Title: PS 15:0_16:0

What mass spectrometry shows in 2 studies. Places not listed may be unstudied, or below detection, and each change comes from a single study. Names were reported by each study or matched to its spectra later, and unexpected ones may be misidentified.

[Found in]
stool (Homo sapiens): 1 study
bone marrow-derived macrophages (Mus musculus): 1 study

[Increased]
bone marrow-derived macrophages from mice | LPS plus IFNγ vs untreated | 1.7× (n=4)